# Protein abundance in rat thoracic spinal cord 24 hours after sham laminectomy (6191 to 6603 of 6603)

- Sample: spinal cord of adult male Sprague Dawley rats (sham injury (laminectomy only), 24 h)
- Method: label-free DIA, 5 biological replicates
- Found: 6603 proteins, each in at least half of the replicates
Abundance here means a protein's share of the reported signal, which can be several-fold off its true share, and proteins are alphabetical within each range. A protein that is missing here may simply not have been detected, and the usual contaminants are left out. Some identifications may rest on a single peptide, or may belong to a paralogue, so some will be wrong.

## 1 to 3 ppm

| Gene name | Protein |
| --- | --- |
| Aars2 | Alanine--tRNA ligase, mitochondrial |
| Abcg1 | ATP binding cassette subfamily G member 1 |
| Abhd15 | Protein ABHD15 |
| Acot5 | Acyl-CoA thioesterase 5 |
| Actn2 | F-actin cross-linking protein |
| Akain1 | A-kinase anchor inhibitor 1 |
| Akap6 | A-kinase anchor protein 6 |
| Alkbh6 | Alpha-ketoglutarate-dependent dioxygenase alkB homolog 6 |
| Amigo1 | Amphoterin-induced protein 1 |
| Apba3 | Amyloid-beta A4 precursor protein-binding family A member 3 |
| Arfrp1 | ADP-ribosylation factor-related protein 1 |
| Arhgef26 | Rho guanine nucleotide exchange factor 26 |
| Arid2 | AT-rich interactive domain-containing protein 2 |
| Arrb2 | Beta-arrestin-2 |
| Asb6 | Ankyrin repeat and SOCS box-containing 6 |
| Ascc2 | Activating signal cointegrator 1 complex subunit 2 |
| Atg13 | Autophagy related 13 |
| Atp11b | Phospholipid-transporting ATPase |
| Atp7a | Copper-transporting ATPase 1 |
| Aven | Apoptosis and caspase activation inhibitor |
| B4galt5 | Beta-1,4-galactosyltransferase |
| Brap | BRCA1-associated protein |
| Btbd9 | BTB/POZ domain-containing protein 9 |
| C10h5orf15 | Similar to human chromosome 5 open reading frame 15 |
| Car11 | Carbonic anhydrase-related protein 11 |
| Casp8 | Caspase-8 |
| Casp9 | Caspase-9 |
| Ccser2 | Coiled-coil serine-rich protein 2 |
| Cct6b | Chaperonin containing TCP1 subunit 6B |
| Cd302 | CD302 antigen |
| Cd74 | H-2 class II histocompatibility antigen gamma chain |
| Cdk11b | Cyclin-dependent kinase 11B |
| Cers6 | Ceramide synthase 6 |
| Chodl | Chondrolectin |
| Chuk | Inhibitor of nuclear factor kappa-B kinase subunit alpha |
| Ciao3 | Cytosolic iron-sulfur assembly component 3 |
| Cldn5 | Claudin-5 |
| Clip4 | CAP-Gly domain-containing linker protein 4 |
| Cnnm4 | Metal transporter CNNM4 |
| Cntn6 | Contactin-6 |
| Coq4 | Ubiquinone biosynthesis protein COQ4 homolog, mitochondrial |
| Cox19 | Cytochrome c oxidase assembly protein COX19 |
| Cpne5 | Copine-5 |
| Cttnbp2nl | CTTNBP2 N-terminal like |
| Cwc22 | Pre-mRNA-splicing factor CWC22 homolog |
| Cyth4 | Cytohesin 4 |
| Dcaf11 | DDB1- and CUL4-associated factor 11 |
| Diaph2 | Protein diaphanous homolog 2 |
| Dipk1b | Divergent protein kinase domain 1B |
| Dnmt1 | DNA (cytosine-5)-methyltransferase 1 |
| Dohh | Deoxyhypusine hydroxylase |
| Dtd2 | D-aminoacyl-tRNA deacylase 2 |
| Dus3l | tRNA-dihydrouridine(47) synthase [NAD(P)(+)]-like |
| Ecd | Ecdysoneless cell cycle regulator |
| ENSRNOG00000064132 | Uncharacterized protein |
| Ephb3 | Ephrin type-B receptor 3 |
| Ephb6 | Ephrin type-B receptor 6 |
| Exosc1 | Exosome complex component CSL4 |
| Exosc2 | Exosome complex component RRP4 |
| Extl3 | Exostosin-like 3 |
| Fbxl17l1 | F-box and leucine-rich repeat protein 17 like 1 |
| Fbxo22 | F-box protein 22 |
| Fbxo9 | F-box only protein 9 |
| Ferry3 | FERRY endosomal RAB5 effector complex subunit 3 |
| Fhip2b | FHF complex subunit HOOK interacting protein 2B |
| Flt1 | Vascular endothelial growth factor receptor 1 |
| Flvcr1 | Choline/ethanolamine transporter FLVCR1 |
| Fmo1 | Flavin-containing monooxygenase 1 |
| Fto | Alpha-ketoglutarate-dependent dioxygenase FTO |
| Fxyd1 | Phospholemman |
| Gabra5 | Gamma-aminobutyric acid receptor subunit alpha-5 |
| Garnl3 | GTPase-activating Rap/Ran-GAP domain-like protein 3 |
| Gbp7 | Guanylate binding protein 7 |
| Glyctk | Glycerate kinase |
| Grm2 | Metabotropic glutamate receptor 2 |
| Grm8 | Metabotropic glutamate receptor 8 |
| Grn | Progranulin |
| Gtf2b | Transcription initiation factor IIB |
| Hmgn5 | High mobility group nucleosome-binding domain-containing protein 5 |
| Htatsf1 | 17S U2 SnRNP complex component HTATSF1 |
| Hykk | Hydroxylysine kinase |
| Igf2 | Insulin-like growth factor 2 |
| Ints11 | Integrator complex subunit 11 |
| Itfg2 | Integrin alpha FG-GAP repeat containing 2 |
| Jph3 | Junctophilin |
| Kcnip4 | Kv channel-interacting protein 4 |
| Kcnj13 | Inward rectifier potassium channel 13 |
| Keap1 | Kelch-like ECH-associated protein 1 |
| Kiaa1549 | KIAA1549 homolog |
| Lcat | Phosphatidylcholine-sterol acyltransferase |
| Lhfpl4 | LHFPL tetraspan subfamily member 4 protein |
| Limd2 | LIM domain-containing protein 2 |
| Lipt1 | Lipoyl amidotransferase LIPT1, mitochondrial |
| Lrrc75a | Leucine rich repeat containing 75A |
| Lrrtm1 | Leucine-rich repeat transmembrane neuronal protein 1 |
| Magohb | Mago homolog B, exon junction complex subunit |
| Man1a1 | alpha-1,2-Mannosidase |
| Mapk11 | mitogen-activated protein kinase |
| Mapkapk2 | non-specific serine/threonine protein kinase |
| Mcur1 | Mitochondrial calcium uniporter regulator 1 |
| Mdk | Midkine |
| Mepce | RNA methyltransferase |
| Mrfap1 | MORF4 family-associated protein 1 |
| Mrps11 | Small ribosomal subunit protein uS11m |
| Mrto4 | Ribosome assembly factor mrt4 |
| Mt1 | Metallothionein-1 |
| Mto1 | 5-taurinomethyluridine-[tRNA] synthase subunit MTO1, mitochondrial |
| Mxra8 | Matrix remodeling-associated protein 8 |
| Myadml2 | Myeloid-associated differentiation marker-like protein 2 |
| Mybpc1 | Myosin-binding protein C, slow-type |
| Nbn | Nibrin |
| Nek6 | Serine/threonine-protein kinase Nek6 |
| Nfkb2 | Nuclear factor NF-kappa-B p100 subunit |
| Nnat | Neuronatin |
| Nolc1 | Nucleolar and coiled-body phosphoprotein 1 |
| Nop10 | H/ACA ribonucleoprotein complex subunit 3 |
| Nosip | Nitric oxide synthase-interacting protein |
| Nr3c1 | Glucocorticoid receptor |
| Nup153 | Nuclear pore complex protein Nup153 |
| Oprm1 | Mu-type opioid receptor |
| P3h1 | Prolyl 3-hydroxylase 1 |
| Pard3 | Partitioning defective 3 homolog |
| Pcdh17 | Protocadherin 17 |
| Pde4dip | Myomegalin |
| Pdp2 | [Pyruvate dehydrogenase [acetyl-transferring]]-phosphatase 2, mitochondrial |
| Pigl | N-acetylglucosaminyl-phosphatidylinositol de-N-acetylase |
| Pja2 | E3 ubiquitin-protein ligase Praja-2 |
| Pla2g15 | Lysosomal phospholipase A and acyltransferase |
| Plekhg1 | Pleckstrin homology and RhoGEF domain containing G1 |
| Pnkp | Bifunctional polynucleotide phosphatase/kinase |
| Pogz | Pogo transposable element with ZNF domain |
| Polr2h | DNA-directed RNA polymerases I, II, and III subunit RPABC3 |
| Pomt2 | Dolichyl-phosphate-mannose--protein mannosyltransferase |
| Porcn | Protein-serine O-palmitoleoyltransferase porcupine |
| Ppp4r2 | Protein phosphatase 4, regulatory subunit 2 |
| Pxmp2 | Peroxisomal membrane protein 2 |
| R3hcc1 | R3H domain and coiled-coil containing 1 |
| Rab43 | Ras-related protein Rab-43 |
| Rasgrp3 | RAS guanyl releasing protein 3 |
| Rbp4 | Retinol-binding protein 4 |
| Reck | Reversion-inducing cysteine-rich protein with Kazal motifs |
| Rfc1 | Replication factor C subunit 1 |
| Rgp1 | RGP1 homolog, RAB6A GEF complex partner 1 |
| Rgs12 | Regulator of G-protein signaling 12 |
| Rimbp2 | RIMS-binding protein 2 |
| Ring1 | E3 ubiquitin-protein ligase RING1 |
| Rnaset2-ps1 | Ribonuclease T2, pseudogene 1 |
| Rpp30 | Ribonuclease P protein subunit p30 |
| Rrp12 | Ribosomal RNA processing 12 |
| Rsf1 | Remodeling and spacing factor 1 |
| S1pr2 | Sphingosine 1-phosphate receptor 2 |
| Samd8 | Sphingomyelin synthase-related protein 1 |
| Scyl3 | SCY1 like pseudokinase 3 |
| Selenos | Selenoprotein S |
| Shc2 | SHC-transforming protein 2 |
| Sipa1 | Signal-induced proliferation-associated protein 1 |
| Slain2 | SLAIN motif family, member 2 |
| Slc17a5 | Sialin |
| Slc22a6 | Solute carrier family 22 member 6 |
| Slc26a11 | Sodium-independent sulfate anion transporter |
| Slc26a2 | Sulfate transporter |
| Slc2a6 | Solute carrier family 2 member 6 |
| Slc31a1 | High affinity copper uptake protein 1 |
| Slc35f1 | Solute carrier family 35, member F1 |
| Slc36a1 | Proton-coupled amino acid transporter 1 |
| Slc41a3 | Solute carrier family 41 member 3 |
| Slc7a4 | Solute carrier family 7, member 4 |
| Slc7a6 | Y+L amino acid transporter 2 |
| Slitrk6 | SLIT and NTRK-like family, member 6 |
| Smdt1 | Essential MCU regulator, mitochondrial |
| Smim14 | Small integral membrane protein 14 |
| Sorcs3 | VPS10 domain-containing receptor SorCS3 |
| Sp100 | SP100 nuclear antigen |
| Spata13 | Spermatogenesis associated 13 |
| Ssh2 | protein-serine/threonine phosphatase |
| Sst | Somatostatin |
| St3gal4 | CMP-N-acetylneuraminate-beta-galactosamide-alpha-2,3-sialyltransferase 4 |
| St6galnac3 | Alpha-N-acetylgalactosaminide alpha-2,6-sialyltransferase 3 |
| St8sia1 | Alpha-N-acetylneuraminide alpha-2,8-sialyltransferase |
| St8sia3 | ST8 alpha-N-acetyl-neuraminide alpha-2,8-sialyltransferase 3 |
| Stag1 | Cohesin subunit SA |
| Stat6 | Signal transducer and activator of transcription |
| Steap4 | Metalloreductase STEAP4 |
| Stk3 | Serine/threonine-protein kinase 3 |
| Sult5a1 | Sulfotransferase |
| Sumf2 | Inactive C-alpha-formylglycine-generating enzyme 2 |
| Sytl4 | Synaptotagmin-like protein 4 |
| Taf9/Taf9b | Transcription initiation factor TFIID subunit 9 |
| Taok3 | Serine/threonine-protein kinase TAO3 |
| Tap2 | Antigen peptide transporter 2 |
| Tbc1d2b | TBC1 domain family, member 2B |
| Tctn1 | Tectonic family member 1 |
| Thoc5 | THO complex subunit 5 homolog |
| Thoc6 | THO complex subunit 6 homolog |
| Tmeff2 | Tomoregulin-2 |
| Tmem130 | Transmembrane protein 130 |
| Tmem145 | Transmembrane protein 145 |
| Tmem176b | Transmembrane protein 176B |
| Tmem214 | Transmembrane protein 214 |
| Tmem260 | Transmembrane protein 260 |
| Tmem63a | Transmembrane protein 63a |
| Tmtc4 | Protein O-mannosyl-transferase TMTC4 |
| Tpbgl | Trophoblast glycoprotein-like |
| Tpgs2 | Tubulin polyglutamylase complex subunit 2 |
| Tpst1 | Protein-tyrosine sulfotransferase 1 |
| Trim26 | Tripartite motif-containing protein 26 |
| Trim47 | E3 ubiquitin-protein ligase TRIM47 |
| Triobp | TRIO and F-actin binding protein |
| Trpv1 | Transient receptor potential cation channel subfamily V member 1 |
| Tsc22d2 | TSC22 domain family, member 2 |
| Usp34 | Ubiquitin carboxyl-terminal hydrolase 34 |
| Utp4 | U3 small nucleolar RNA-associated protein 4 homolog |
| Vangl2 | Vang-like protein 2 |
| Vav3 | Vav guanine nucleotide exchange factor 3 |
| Vma12 | Vacuolar ATPase assembly protein VMA12 |
| Wdr43 | WD repeat-containing protein 43 |
| Xpo6 | Exportin-6 |
| Xrn1 | 5'-3' exoribonuclease 1 |
| Xylb | Xylulose kinase |
| Yod1 | Ubiquitin thioesterase OTU1 |
| Ypel5 | Protein yippee-like |
| Ythdf1 | YTH domain-containing family protein |
| Zc3hc1 | Zc3hc1 protein |
| Zdhhc24 | Probable palmitoyltransferase ZDHHC24 |
| Zgpat | Zinc finger CCCH-type with G patch domain-containing protein |
| Zmym3 | Zinc finger MYM-type containing 3 |
| Zranb2 | Zinc finger Ran-binding domain-containing protein 2 |

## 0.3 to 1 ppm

| Gene | Name |
| --- | --- |
| AABR07062753.1 | Proteasome activator PA28 N-terminal domain-containing protein |
| Adcy1 | Adenylate cyclase type 1 |
| Angel1 | Protein angel homolog 1 |
| Ankrd27 | Ankyrin repeat domain-containing protein 27 |
| Aplf | Aprataxin and PNK-like factor |
| Aplnr | Apelin receptor |
| Arl2bp | ADP-ribosylation factor-like protein 2-binding protein |
| B4galt7 | Beta-1,4-galactosyltransferase |
| B4gat1 | Beta-1,4-glucuronyltransferase 1 |
| Bbs5 | Bardet-Biedl syndrome 5 protein homolog |
| Bloc1s4 | Biogenesis of lysosomal organelles complex 1 subunit 4 |
| Bnip3 | BCL2 interacting protein 3 |
| Bysl | Bystin |
| C130050O18Rikl | RIKEN cDNA C130050O18 gene like |
| C2cd4c | C2 calcium-dependent domain-containing protein 4C |
| Camk2n2 | Calcium/calmodulin-dependent protein kinase II inhibitor 2 |
| Car10 | Carbonic anhydrase-related protein 10 |
| Casp1 | Caspase-1 |
| Casp6 | Caspase-6 |
| Casp7 | Caspase 7 |
| Castor1 | Cytosolic arginine sensor for mTORC1 subunit 1 |
| Cbarp | CACN subunit beta associated regulatory protein |
| Ccdc149 | Coiled-coil domain containing 149 |
| Ccdc85c | Coiled-coil domain containing 85C |
| Cdc40 | Pre-mRNA-processing factor 17 |
| Cdc73 | Parafibromin |
| Cfap20 | Cilia- and flagella-associated protein 20 |
| Clcn4 | H(+)/Cl(-) exchange transporter 4 |
| Cndp1 | Beta-Ala-His dipeptidase |
| Cnot3 | CCR4-NOT transcription complex subunit 3 |
| Col8a1 | Collagen type VIII alpha 1 chain |
| Cspg5 | Chondroitin sulfate proteoglycan 5 |
| Cwf19l1 | CWF19-like protein 1 |
| Dhx16 | Pre-mRNA-splicing factor ATP-dependent RNA helicase DHX16 |
| Dkk3 | Dickkopf-related protein 3 |
| Dock8 | Dedicator of cytokinesis 8 |
| Dolpp1 | Dolichyldiphosphatase |
| Efemp1 | EGF-containing fibulin-like extracellular matrix protein 1 |
| Elovl2 | Very long chain fatty acid elongase 2 |
| ENSRNOG00000064457 | Cytochrome c oxidase assembly factor 5 |
| ENSRNOG00000069392 | Dihydrolipoyl dehydrogenase, mitochondrial |
| Esrra | Steroid hormone receptor ERR1 |
| Exosc9 | Exosome complex component RRP45 |
| Farp2 | FERM, ARHGEF and pleckstrin domain-containing protein 2 |
| Fcho1 | FCH and mu domain containing endocytic adaptor 1 |
| Fchsd1 | F-BAR and double SH3 domains protein 1 |
| Fgfr1 | Fibroblast growth factor receptor 1 |
| Fhip1b | FHF complex subunit HOOK-interacting protein 1B |
| Fkbpl | FK506-binding protein-like |
| Fmo5 | Flavin-containing monooxygenase 5 |
| Fxyd2 | Sodium/potassium-transporting ATPase subunit gamma |
| Galnt6 | Polypeptide N-acetylgalactosaminyltransferase |
| Gbp5 | Guanylate binding protein 5 |
| Gbp6 | Guanylate binding protein family member 6 |
| Ggh | Gamma-glutamyl hydrolase |
| Gmip | Gem-interacting protein |
| Gpn3 | GPN-loop GTPase 3 |
| Gtf3c1 | General transcription factor 3C polypeptide 1 |
| Heatr5a | HEAT repeat-containing protein 5B |
| Ift122 | Intraflagellar transport protein 122 homolog |
| Ints5 | Integrator complex subunit 5 |
| Ints9 | Integrator complex subunit 9 |
| Irf2bp2 | Interferon regulatory factor 2 binding protein 2 |
| Kirrel1 | Kin of IRRE-like protein 1 |
| Layn | Layilin |
| Ldb3 | LIM domain binding 3 |
| Leo1 | RNA polymerase-associated protein LEO1 |
| Lhfpl6 | LHFPL tetraspan subfamily member 6 protein |
| Limd1/Ajuba | LIM domain-containing protein 1 |
| Lmbr1 | Limb development membrane protein 1-like |
| Lpin2 | phosphatidate phosphatase |
| Mctp2 | Multiple C2 and transmembrane domain-containing protein 2 |
| Mettl1 | tRNA (guanine-N(7)-)-methyltransferase |
| Mettl16 | U6 small nuclear RNA (adenine-(43)-N(6))-methyltransferase |
| Mief2 | Mitochondrial dynamics protein MID49 |
| Mif4gd | MIF4G domain-containing protein |
| Mtmr14 | Myotubularin related protein 14 |
| Mtrr | Methionine synthase reductase |
| Nbeal1 | Neurobeachin-like 1 |
| Nod1 | Nucleotide-binding oligomerization domain-containing protein 1 |
| Notch1 | Neurogenic locus notch homolog protein 1 |
| Nudt7 | Nudix hydrolase 7 |
| Orai1 | Calcium release-activated calcium channel protein 1 |
| Otud4 | ubiquitinyl hydrolase 1 |
| Otud7a | ubiquitinyl hydrolase 1 |
| Palmd | Palmdelphin |
| Pcsk6 | Proprotein convertase subtilisin/kexin type 6 |
| Peak1 | Inactive tyrosine-protein kinase PEAK1 |
| Pecam1 | Platelet endothelial cell adhesion molecule |
| Phf14 | PHD finger protein 14 |
| Pigq | Phosphatidylinositol glycan anchor biosynthesis, class Q |
| Pip5k1b | Phosphatidylinositol 4-phosphate 5-kinase type-1 beta |
| Pno1 | RNA-binding protein PNO1 |
| Polb | DNA polymerase beta |
| Ppig | Peptidyl-prolyl cis-trans isomerase G |
| Ppp1r3d | Protein phosphatase 1, regulatory subunit 3D |
| Prkdc | DNA-dependent protein kinase catalytic subunit |
| Prkx | Protein kinase cAMP-dependent X-linked catalytic subunit |
| Prpf38b | Pre-mRNA-splicing factor 38B |
| Prr18 | Proline rich 18 |
| Prrc2c | Proline-rich coiled-coil 2C |
| Pum3 | Pumilio homolog 3 |
| Pvr | PVR cell adhesion molecule |
| Q5XII8 | Protein C1orf43 homolog |
| Radil | Ras-associating and dilute domain-containing protein |
| Ralgdsl2 | Ral guanine nucleotide dissociation stimulator like 2 |
| Ralyl | RALY RNA binding protein-like |
| Rbm15 | RNA-binding protein 15 |
| Rchy1 | RING finger and CHY zinc finger domain-containing protein 1 |
| Resp18 | Regulated endocrine-specific protein 18 |
| Rnasel | Ribonuclease L |
| Rnf146 | E3 ubiquitin-protein ligase RNF146 |
| Sfxn4 | Sideroflexin 4 |
| Sgf29 | SAGA-associated factor 29 |
| Slc13a5 | Na(+)/citrate cotransporter |
| Slc25a53 | Mcart1l protein |
| Slc27a6 | Long-chain-fatty-acid--CoA ligase |
| Sphk1 | Sphingosine kinase 1 |
| Srbd1 | S1 RNA-binding domain-containing protein 1 |
| Srcap | Snf2-related CREBBP activator protein |
| Srd5a3 | Polyprenal reductase |
| Ssu72 | RNA polymerase II subunit A C-terminal domain phosphatase SSU72 |
| Stab1 | Stabilin 1 |
| Stk11ip | Serine/threonine-protein kinase 11-interacting protein |
| Tfb2m | Dimethyladenosine transferase 2, mitochondrial |
| Tgfb2 | Transforming growth factor beta-2 proprotein |
| Thoc1 | THO complex subunit 1 |
| Timm17a | Mitochondrial import inner membrane translocase subunit Tim17-A |
| Timm8b | Mitochondrial import inner membrane translocase subunit Tim8 B |
| Tm2d3 | TM2 domain-containing protein 3 |
| Tmbim1 | Transmembrane BAX inhibitor motif containing 1 |
| Tmem115 | Transmembrane protein 115 |
| Tmem234 | Transmembrane protein 234 |
| Tmem263 | Transmembrane protein 263 |
| Tmem50a | Transmembrane protein 50A |
| Tmem59 | Transmembrane protein 59 |
| Tnfaip8 | Tumor necrosis factor alpha-induced protein 8 |
| Tox4 | TOX high mobility group box family member 4 |
| Trak1 | Trafficking kinesin protein 1 |
| Trim33 | E3 ubiquitin-protein ligase TRIM33 |
| Trpm4 | Transient receptor potential cation channel subfamily M member 4 |
| Tspan13 | Tetraspanin-13 |
| Ube2j2 | Ubiquitin-conjugating enzyme E2 J2 |
| Ubtd2 | Ubiquitin domain containing 2 |
| Wrnip1 | ATPase WRNIP1 |
| Wscd1 | Sialate:O-sulfotransferase 1 |
| Yy1 | Transcription factor YY2 |
| Zfp91 | E3 ubiquitin-protein ligase ZFP91 |
| Zftraf1 | Zinc finger TRAF-type-containing protein 1 |
| Zpr1 | Zinc finger protein ZPR1 |

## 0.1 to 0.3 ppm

| Gene | Protein |
| --- | --- |
| Alg13 | UDP-N-acetylglucosamine transferase subunit ALG13 |
| Celsr2 | Cadherin EGF LAG seven-pass G-type receptor 2 |
| Cnst | Consortin, connexin sorting protein |
| Cyp4f1/Cyp4f4 | Cytochrome P450 4F1 |
| Dcun1d5 | DCN1-like protein 5 |
| ENSRNOG00000066766 | GB1/RHD3-type G domain-containing protein |
| Fam124a | Family with sequence similarity 124 member A |
| Fmc1 | Protein FMC1 homolog |
| Gab2 | GRB2-associated-binding protein 2 |
| Ints4 | Integrator complex subunit 4 |
| Klhdc10 | Kelch domain-containing protein 10 |
| LOC134479414 | RING-type E3 ubiquitin-protein ligase PPIL2 |
| Msrb1 | Methionine-R-sulfoxide reductase B1 |
| Nova2 | NOVA alternative splicing regulator 2 |
| Papola | Poly(A) polymerase |
| Pigo | GPI ethanolamine phosphate transferase 3 |
| Pik3ip1 | Phosphoinositide-3-kinase-interacting protein 1 |
| Rab5if | RAB5 interacting factor |
| Rnf41 | E3 ubiquitin-protein ligase NRDP1 |
| Rpl7l1 | Ribosomal protein L7-like 1 |
| Slc45a1 | Proton-associated sugar transporter A |
| Tac3 | Tachykinin-3 |
| Taf6 | Transcription initiation factor TFIID subunit 6 |
| Tmem47 | Transmembrane protein 47 |
| Tnip1 | TNFAIP3-interacting protein 1 |
| Tsr1 | Pre-rRNA-processing protein TSR1 homolog |
| Tti2 | TELO2-interacting protein 2 |
| Tubgcp5 | Gamma-tubulin complex component |
| Utp18 | U3 small nucleolar RNA-associated protein 18 homolog |

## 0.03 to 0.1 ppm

| Gene name | Protein name |
| --- | --- |
| Dck | Deoxycytidine kinase |
| Dhx38 | Pre-mRNA-splicing factor ATP-dependent RNA helicase PRP16 |
| Gxylt1 | Glucoside xylosyltransferase 1 |
| P4ha2 | procollagen-proline 4-dioxygenase |
| Rhoq | Rho-related GTP-binding protein RhoQ |
| Rnf34 | E3 ubiquitin-protein ligase RNF34 |
| Slc1a1 | Excitatory amino acid transporter 3 |